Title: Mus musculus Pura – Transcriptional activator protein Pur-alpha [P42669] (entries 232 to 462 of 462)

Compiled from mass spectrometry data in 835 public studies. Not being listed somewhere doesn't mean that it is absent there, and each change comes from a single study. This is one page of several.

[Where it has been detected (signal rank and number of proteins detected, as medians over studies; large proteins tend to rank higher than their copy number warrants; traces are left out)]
• small intestine epithelium: #1500 of 4200 (2 studies, 1200 to 1700)
• tibialis anterior muscle: #1000 of 2000 (3 studies, 240 to 1200)
• round spermatids: #1800 of 6100 (2 studies, 1700 to 1800)
• preCFU-E bone marrow progenitors: #1500 of 4400 (1 study)
• iKras PDAC cells: #1600 of 5100 (1 study)
• macrophages: #1700 of 5500 (2 studies, 1300 to 2200)
• bone marrow-derived macrophages: #1700 of 5100 (11 studies, middle half 1400 to 1800)
• saliva: #1200 of 2700 (1 study)
• lung neutrophils: #1500 of 4000 (2 studies, 1000 to 2000)
• blastocyst: #1600 of 4300 (4 studies, 1100 to 2300)
• C2C12 myotubes: #1500 of 3700 (4 studies, 1100 to 2000)
• lens: #1300 of 3100 (2 studies, 1300 to 1400)
• lacrimal gland: #930 of 1500 (1 study)
• lymph node T cells: #2000 of 7000 (1 study)
• BMA3.1A7 cells: #1800 of 5500 (1 study)
• forepaw: #1400 of 3500 (1 study)
• preosteoclasts: #1800 of 5600 (1 study)
• renal proximal tubule cells: #1100 of 2000 (1 study)
• RAW264.7 cells (Mus musculus with Streptococcus suis): #1300 of 2800 (1 study)
• Ba/F3 cells: #1700 of 4900 (3 studies, 1300 to 2200)
• CGR8 cells: #1900 of 6000 (1 study)
• splenic CD4+ T cells: #1000 of 1700 (1 study)
• pluripotent stem cells: #2100 of 7000 (1 study)
• cortical projection neurons: #970 of 1400 (1 study)
• intestinal epithelial cells: #2200 of 7300 (1 study)
• Y1 cells: #1500 of 3400 (1 study)
• lung tumor-derived cells: #1100 of 1800 (1 study)
• cortical neurons: #1900 of 5200 (8 studies, middle half 1200 to 2200)
• KP-1 cells: #1600 of 3600 (1 study)
• intestinal organoids: #1800 of 4600 (3 studies, 1400 to 2400)
• MEF cells: #1900 of 5100 (1 study)
• colon crypt stem cells: #1100 of 1600 (1 study)
• colon absorptive progenitor cells: #1100 of 1600 (1 study)
• EpH4 cells: #1200 of 1800 (1 study)
• immortalized macrophages: #1600 of 3400 (2 studies, 1300 to 1900)
• cortical astrocytes: #1700 of 3900 (2 studies, 560 to 2800)
• KPK cells: #1700 of 3700 (1 study)
• lineage-negative bone marrow cells: #1800 of 4000 (1 study)
• C2C12 cells: #2200 of 6100 (2 studies, 1600 to 2900)
• osteoclasts: #1700 of 3400 (1 study)
• bEnd.3 cells: #2100 of 5300 (2 studies, 1900 to 2400)
• activated B cells: #2600 of 7800 (2 studies, 1600 to 3500)
• pancreatic epithelial cells: #2100 of 5400 (1 study)
• skin: #1500 of 2600 (4 studies, 650 to 1800)
• forearm bone: #2300 of 6400 (1 study)
• gastruloids: #2100 of 5000 (1 study)
• splenic red pulp macrophages: #2400 of 6400 (1 study)
• neocortex: #2100 of 5100 (1 study)
• B16 cells: #2300 of 5600 (1 study)
• cecal submucosal edema: #1400 of 2100 (1 study)
• embryonic stem cells: #2200 of 5000 (23 studies, middle half 1700 to 2400)
• spermatocytes: #2600 of 7000 (1 study)
• Hoxb8-derived neutrophils: #1900 of 3900 (1 study)
• bone marrow-derived dendritic cells: #1800 of 3200 (1 study)
• sperm: #2000 of 4200 (3 studies, 1400 to 2400)
• femur: #2500 of 6200 (1 study)
• AML cells: #2400 of 5600 (1 study)
• embryonic cerebral cortex: #2300 of 5300 (1 study)
• bone marrow-derived macrophages (Mus musculus with Mycobacterium avium): #1500 of 2100 (1 study)
• cortical neurons (Mus musculus with West Nile virus): #2300 of 4800 (1 study)
• back skin: #2000 of 3600 (1 study)
• Hoxb8 progenitor cells: #2300 of 4800 (1 study)
• embryo head: #3000 of 7400 (1 study)
• pelvis: #2700 of 6100 (1 study)
• MPC3 cells: #1800 of 2500 (1 study)
• mIMCD-3 cells: #2500 of 5100 (2 studies, 2100 to 2800)
• bone marrow monocytes: #2200 of 4100 (1 study)
• Pfa1 embryonic fibroblasts: #1900 of 2800 (1 study)
• Th2 cells: #3100 of 7200 (2 studies, 1300 to 4800)
• bone marrow neutrophils: #2400 of 4100 (2 studies, 2000 to 2800)
• calvaria: #2500 of 4600 (1 study)
• blood progenitor cells: #3400 of 8300 (1 study)
• morula: #2500 of 4300 (2 studies, 1600 to 3400)
• granulosa cells: #2200 of 3200 (1 study)
• spermatogonia: #3000 of 5900 (2 studies, 2900 to 3200)
• activated CD4+ T cells: #2800 of 4800 (1 study)
• mini-oocytes: #3300 of 6000 (1 study)
• cardiac outflow tract: #3400 of 6200 (1 study)
• NSC-34 cells: #3600 of 6300 (1 study)
• posterior presomitic mesoderm: #3900 of 7400 (1 study)
• MH22a cells: #3700 of 6300 (1 study)
• retinal progenitor cells: #3200 of 4700 (1 study)
• anterior presomitic mesoderm: #4200 of 7500 (1 study)
• somites: #4300 of 7500 (1 study)
• MII oocytes: #3600 of 5200 (2 studies)
• N9 microglia: #4100 of 6300 (1 study)

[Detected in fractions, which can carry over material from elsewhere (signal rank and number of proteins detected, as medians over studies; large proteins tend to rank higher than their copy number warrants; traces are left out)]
• brain, ribosomes: #22 of 340 (1 study)
• cerebral cortex, cytosol: #170 of 8200 (1 study)
• brain, nucleus: #110 of 3100 (1 study)
• brain, extracellular vesicles: #120 of 2300 (2 studies, 20 to 220)
• inferior colliculus, synaptosome-enriched P2 fraction: #170 of 4700 (1 study)
• hippocampus, cytosol: #230 of 7800 (1 study)
• tail tendon, soluble fraction: #170 of 2600 (1 study)
• hippocampus, soluble fraction: #140 of 1500 (1 study)
• kidney, nuclear extract: #330 of 7200 (1 study)
• cortical neuron soma, soma: #310 of 5800 (1 study)
• retina, membranes: #270 of 4200 (1 study)
• hippocampus, P2 membrane fraction: #230 of 2900 (1 study)
• striatum, synaptosomes: #380 of 7800 (1 study)
• hippocampus, plaque penumbra 2: #92 of 440 (1 study)
• retina photoreceptor segments, photoreceptor segments: #250 of 3000 (1 study)
• liver, nuclear extract: #380 of 6500 (1 study)
• lung, nuclear extract: #420 of 7400 (1 study)
• brain, RNA-bound proteins (XRNAX): #130 of 670 (1 study)
• spinal cord, insoluble fraction: #330 of 3800 (1 study)
• iKras PDAC cells, RNA-bound proteins (OOPS interface): #250 of 2200 (1 study)
• forebrain excitatory neurons, nucleus: #260 of 2100 (1 study)
• heart left ventricle, soluble fraction: #370 of 3800 (1 study)
• brain microvessels, microvascular fragments: #640 of 9100 (1 study)
• retina outer nuclear layer, outer nuclear layer: #380 of 3200 (1 study)
• cerebral cortex, synaptosomes: #540 of 6400 (2 studies, 480 to 600)
• brain, amyloid plaques: #170 of 610 (1 study)
• brain endothelial cells, extracellular vesicles: #500 of 4900 (1 study)
• cortical cultures, culture medium (Mus musculus with Human alphaherpesvirus 1): #360 of 2600 (1 study)
• skeletal muscle, insoluble fraction: #310 of 1800 (1 study)
• macrophages, ribosomes: #290 of 1400 (1 study)
• gonadal white adipocytes, culture medium: #660 of 6900 (1 study)
• liver, post-nuclear supernatant: #490 of 3800 (1 study)
• cortical cultures, culture medium: #400 of 2500 (1 study)
• brain, mitochondria: #360 of 1900 (1 study)
• tail tendon, high salt/SDS extract: #280 of 1100 (1 study)
• brain, membranes: #570 of 3900 (3 studies, 520 to 1000)
• hippocampus, synaptosomes: #620 of 4800 (5 studies, 150 to 660)
• brain, pericentric heterochromatin: #490 of 2800 (1 study)
• brain and spinal cord, myelin: #610 of 4400 (1 study)
• heart, decellularized extracellular matrix: #480 of 2600 (1 study)
• TKE2 cells, extracellular vesicles: #340 of 1200 (1 study)
• stem cells, chromatin: #640 of 4300 (1 study)
• brain, synaptoneurosomes: #650 of 4300 (1 study)
• prostate dorsolateral lobe, extracellular matrix: #360 of 1200 (1 study)
• synaptosomes: #500 of 2300 (2 studies, 310 to 700)
• cortical neurons, membranes: #470 of 1900 (1 study)
• pluripotent stem cells, chromatin: #820 of 5600 (1 study)
• frontal cortex, synaptosomes: #600 of 3000 (1 study)
• bone marrow, cytoplasm: #1000 of 7300 (1 study)
• liver, membranes: #720 of 3500 (1 study)
• cerebellum, synaptic membranes: #670 of 3000 (1 study)
• induced regulatory T cells, cell surface: #620 of 2400 (1 study)
• liver, nucleus: #680 of 2800 (1 study)
• liver, cytoplasm: #1100 of 6600 (1 study)
• prefrontal cortex, synaptic membranes: #740 of 3100 (1 study)
• J774 macrophages, light membranes: #760 of 3100 (1 study)
• hippocampus, synaptic membranes: #740 of 2900 (1 study)
• GT1-7 cells, mitochondria: #850 of 3400 (1 study)
• embryonic stem cells, nucleus: #1100 of 5400 (2 studies, 1000 to 1100)
• gastrocnemius muscle, soluble fraction: #980 of 4300 (1 study)
• striatum synaptosomes, synaptosomes: #760 of 2500 (1 study)
• cerebral cortex, synaptoneurosomes: #1100 of 5500 (2 studies, 500 to 1700)
• striatum, synaptic membranes: #840 of 3000 (1 study)
• liver, mitochondria: #810 of 2700 (1 study)
• astrocytes, culture medium: #910 of 3400 (1 study)
• liver, extracellular matrix: #840 of 2800 (1 study)
• pancreatic cancer cells, culture medium: #840 of 2800 (1 study)
• GT1-7 cells, light organelle pellet: #940 of 3500 (1 study)
• skeletal muscle, soluble fraction: #900 of 3100 (1 study)
• lung, extracellular vesicles: #980 of 3600 (1 study)
• MH-S cells, extracellular vesicles: #1100 of 4300 (1 study)
• small intestinal epithelial cells, cytosol: #1400 of 4900 (1 study)
• bone marrow, membranes: #2000 of 8500 (1 study)

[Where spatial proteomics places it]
• cytosol (UniProt gives nucleus): RAW264.7 cells

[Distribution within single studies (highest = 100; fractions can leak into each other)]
• brain 100, kidney 43, liver 38
• blastocyst 100, morula 41, 4-cell embryo 37, 8-cell embryo 36, down to late 2-cell embryo 25
• brain nucleus 100, brain pericentric heterochromatin 15, liver nucleus 8, liver pericentric heterochromatin 2
• microglia 100, cultured microglia 44, BV-2 cells 16
• brain 100, kidney 33, liver 33
• brain 100, heart 70, skeletal muscle 56, spleen 46, down to kidney 18
• dorsal root ganglion 100, dorsal spinal cord 61, sciatic nerve 18, paw skin 11
• fractions of neural stem cells: cytosol 100, whole 56, nucleus 33
• fractions of 4T1 cells: 2800 g pellet 100, large extracellular vesicles 65, blebbisomes 37, small extracellular vesicles 28, down to motile vesicles 19

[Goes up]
• blastocysts from C57BL/6J female x PWK/PhJ male mice, cultured in vitro from 8-cell embryos vs full-grown oocytes of C57BL/6J female mice; blastocyst vs full-grown oocyte: quantified only in Blastocyst (n=2)
• brain of C57BL/6J mice; 4 weeks vs 1 week of age: 4.8x (n=9)
• cerebellum of adult mice; insulin glargine vs vehicle, in Atm knockout: 1.6x (n=3)
• hearts of mice; Rbm20-R636Q homozygous (DCM) vs wild type, both given PBS: 1.3x (n=4)
• mini-gut organoids grown from mouse Lgr5+ intestinal stem cells in Matrigel; differentiated enterocyte-like state (Wnt inhibition with IWP-2) vs crypt-like state (Wnt stimulation with CHIR99021): 1.5x (n=3)
• mini-gut organoids grown in Matrigel from mouse Lgr5+ intestinal stem cells; differentiated (Wnt inhibition, IWP-2) vs crypt-like (Wnt stimulation, CHIR99021): 1.5x (n=3)
• kidney of C57BL/6J mice; 4 weeks vs 1 week of age: 2.3x (n=10)
• whole lenses of postnatal day 1 C57BL/6J mice vs whole lenses of embryonic day 15.5 C57BL/6J mice; postnatal day 1 vs embryonic day 15.5, wild type: 1.4x (n=3)
• whole lenses of postnatal day 30 C57BL/6J mice vs whole lenses of postnatal day 1 C57BL/6J mice; postnatal day 30 vs postnatal day 1, wild type: 1.7x (n=3)
• mitochondria isolated from liver of adult C3H/HeJ mice; DEN-induced tumor vs nontumor tissue of DEN-treated mice: 3.5x (n=9)
• liver of C57BL/6J mice; 4 weeks vs 1 week of age: 1.8x (n=10)
• cultured primary mouse mast cells; IgE and IL-4 vs untreated: 1.7x (n=4)
• cultured primary mouse mast cells; IgE and IL-33 vs untreated: 1.6x (n=4)
• cultured primary mouse mast cells; IL-4 and IL-33 vs untreated: 1.6x (n=4)
• cultured primary mouse mast cells; IgE, IL-4 and IL-33 vs untreated: 1.6x (n=4)
• SILAC heavy-labelled mouse MIN6 insulinoma cells; obese-mouse adipocyte EVs (ultracentrifugation) vs vehicle: 1.5x (n=4)
• primary hepatocytes isolated from liver of adult male C57BL/6NTac mice and 2D-cultured vs liver of adult male C57BL/6NTac mice; 24 h 2D culture of primary hepatocytes vs whole liver: 2.1x (n=8)
• primary myoblasts isolated from mouse gastrocnemius muscle and expanded in culture; ERK inhibitor (24 h) vs DMSO: 1.6x (n=3)
• spleen of C57BL/6J mice; 4 weeks vs 1 week of age: 1.9x (n=10)
• testis of 11-month-old male mice; human aromatase overexpression (AROM+) vs wild type: 1.7x (n=3)
• testis of six-week-old male C57 mice; NHWD870 (4 mg/kg, 3 weeks) vs untreated: 1.5x (n=3)

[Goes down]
• primary B cells from mouse lymph nodes; activated vs naive: 1.6x (n=3)
• B cells purified from lymph nodes of adult C57BL/6 mice; anti-IgM + anti-CD40 + IL-4 (40 h) vs naive: 1.7x (n=3)
• B cells purified from lymph nodes of adult C57BL/6 mice; anti-IgM + IL-4 (40 h) vs naive: 1.6x (n=3)
• cerebellar synaptosomes of postnatal day 14 mice; Cstb knockout vs wild type: 2.5x (n=5)
• cochleae of male BALB/c mice vs cochleae of adult male BALB/c mice; neonatal vs normal-hearing adult: 1.8x (n=3)
• EpCAM+ colonic epithelial cells sorted from distal colon of C57BL/6 mice; wild-type C. rodentium-attached cells (6 dpi) vs uninfected: 3.4x (n=3)
• EpCAM+ colonic epithelial cells sorted from distal colon of C57BL/6 mice; CRM12 C. rodentium-attached cells (6 dpi) vs uninfected: 3.9x (n=3)
• mouse embryonic fibroblasts and early iPSC colonies during reprogramming with Yamanaka factors; day 3 vs day 0 of reprogramming, wild-type: 2.3x (n=3)
• mouse embryonic fibroblasts and early iPSC colonies during reprogramming with Yamanaka factors; day 3 vs day 0 of reprogramming, CYLD-deficient: 2.2x (n=3)
• chromatin purified by SPACE from 46C mouse embryonic stem cells; 2i + LIF medium vs serum + LIF medium: 1.9x (n=2)
• synaptosomes isolated from frontal cortex of postnatal day 7 mice; heterozygous Setd1a loss-of-function vs wild type at postnatal day 7: 1.5x (n=5)
• mouse embryonic stem cell-derived gastruloids; 48 h vs 0 h: 1.6x (n=3)
• mouse embryonic stem cell-derived gastruloids; 72 h vs 0 h: 2.9x (n=3)
• mouse embryonic stem cell-derived gastruloids; 96 h vs 0 h: 1.7x (n=3)
• mouse embryonic stem cell-derived gastruloids; 120 h vs 0 h: 1.7x (n=3)
• immortalized bone-marrow-derived macrophages from mice; Pam3CSK4 (100 ng/mL, 6 h) vs untreated: 1.7x (n=3)
• immortalized bone-marrow-derived macrophages from mice; Pam3CSK4 priming then transfected Kdo2-lipid A vs untreated: 1.7x (n=3)
• immortalized bone-marrow-derived macrophages from mice; Pam3CSK4 priming then transfected lipid IVa vs untreated: 1.8x (n=3)
• intestinal epithelial cells isolated from the colon of mice; wild-type Citrobacter rodentium infection vs uninfected: 1.9x (n=2)
• Lin-negative leukemia stem cells sorted from spleens of leukemic mice; Slc6a6 (TauT) knockout vs wild type: 2.4x (n=5)
• liver of mice fed a choline-deficient, L-amino acid-defined, high-fat diet; CGI-58 ASO vs control ASO, both on CDAHFD: 1.5x (n=6)
• liver of male C57BL/6 mice; CCl4 vs olive oil control: 1.4x (n=3)
• flow-sorted splenic CD4+ T cells from Plasmodium chabaudi-infected mice at day 6 of infection; activated (CD11a-positive) vs control (CD11a-negative) CD4+ T cells, in wild-type mice: 1.9x (n=3)
• flow-sorted splenic CD4+ T cells from Plasmodium chabaudi-infected mice at day 6 of infection; activated (CD11a-positive) vs control (CD11a-negative) CD4+ T cells, in P2rx7 knockout mice: 2.2x (n=3)

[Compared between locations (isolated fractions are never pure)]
• extracellular vesicles from mouse 4T1 breast cancer cells; MoVes vs large EVs: 3.8x lower (n=3)
• Mus musculus brain; pericentric heterochromatin vs whole nuclei, brain: 5.2x lower (n=3)
• Mus musculus; brain capillary fraction vs whole brain lysate: 1.5x lower (n=4)
• Mus musculus; isolated brain endothelial cells vs full brain tissue: 1.7x lower (n=4)
• Mus musculus; dorsal spinal cord vs dorsal root ganglia: 1.6x lower (n=6)
• Mus musculus; heart vs skeletal muscle: 1.4x higher (n=4)
• Mus musculus; kidney vs brain: 2.3x lower (n=2)
• Mus musculus; kidney vs brain: 3x lower (n=2)
• Mus musculus; liver vs brain: 2.6x lower (n=2)
• Mus musculus; liver vs brain: 3.1x lower (n=2)
• mouse neural stem cells; nucleus vs cytosol: 3.2x lower (n=4)
• Mus musculus; pDC vs cDC2: 1.6x higher (n=4)
• Mus musculus; outer nuclear layer vs photoreceptor segments, in control mice: 1.8x lower (n=6)
• Mus musculus T-cell blasts; TIS vs parental cell lysate: 3.5x lower (n=3)

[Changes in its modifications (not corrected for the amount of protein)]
• S255 phosphorylation (P42669): mouse Ba/F3 pro-B cells expressing JAK2; JAK2 V617F vs wild-type JAK2, both untreated: 1.8x lower (n=4)
• T182 phosphorylation (P42669): hippocampus of adult male C57BL/6N mice; pilocarpine-induced status epilepticus vs mock treatment, both 4 h after, diazepam given to both: 1.4x lower (n=4)
• T186 phosphorylation (P42669): mouse 3T3-L1 adipocytes differentiated in culture; chronic insulin vs untreated, both insulin-stimulated: 2.4x lower (n=4)